**Ubl5 (Ubiquitin-like protein 5), Rattus norvegicus**

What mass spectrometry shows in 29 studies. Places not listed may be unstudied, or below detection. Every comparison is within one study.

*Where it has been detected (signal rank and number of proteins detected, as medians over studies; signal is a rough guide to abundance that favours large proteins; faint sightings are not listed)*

- oligodendrocyte precursor cells  no. 1600 of 3400 (1 study)
- heart  no. 1900 of 4500 (4 studies, 1500 to 4100)
- heart primordium  no. 2400 of 7200 (1 study)
- INS-1E cells  no. 2900 of 10000 (1 study)
- bone marrow mesenchymal stromal cells  no. 2500 of 7300 (1 study)
- cerebral cortex  no. 1800 of 3900 (1 study)
- primitive heart tube  no. 2500 of 7100 (1 study)
- PC12 cells  no. 2000 of 3900 (1 study)
- hippocampus  no. 3000 of 8000 (3 studies, 2300 to 3800)
- heart left ventricle  no. 2400 of 3900 (1 study)
- cardiomyocytes  no. 2700 of 4700 (2 studies, 1800 to 3600)
- nucleus accumbens  no. 3200 of 5900 (2 studies, 2600 to 3700)
- liver  no. 2600 of 4100 (3 studies, 2400 to 3100)
- NR8383 cells  no. 3200 of 6000 (1 study)
- INS-1 cells  no. 2900 of 4600 (1 study)
- frontal cortex  no. 2900 of 4800 (1 study)
- left ventricle  no. 3200 of 5400 (1 study)
- glomerulus  no. 3600 of 6200 (1 study)
- right ventricle  no. 3400 of 5300 (1 study)
- right atrium  no. 3600 of 5700 (1 study)
- left atrium  no. 3800 of 5600 (1 study)
- neurointermediate lobe of pituitary  no. 4500 of 7400 (2 studies, 4000 to 4900)

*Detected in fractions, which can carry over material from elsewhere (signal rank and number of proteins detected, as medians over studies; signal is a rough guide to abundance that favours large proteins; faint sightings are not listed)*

- INS-1E cells, cytoplasm  no. 1700 of 6800 (1 study)

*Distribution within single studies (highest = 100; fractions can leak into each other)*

- fractions of INS-1E cells: cytoplasm 100, whole 47, nucleus 13, membranes 2

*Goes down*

- thapsigargin 200 nM (16 h) vs untreated [rat INS-1E insulinoma cells]: 1.9-fold (n=2)
- thapsigargin 200 nM (24 h) vs untreated [rat INS-1E insulinoma cells]: 1.9-fold (n=2)

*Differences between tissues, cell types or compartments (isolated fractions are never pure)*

- cytoplasm vs total lysate [Rattus norvegicus INS-1E cells]: 1.6-fold higher (n=3)
- membrane fraction vs total lysate [Rattus norvegicus INS-1E cells]: 33-fold lower (n=3)
- nucleus vs total lysate [Rattus norvegicus INS-1E cells]: 3.9-fold lower (n=3)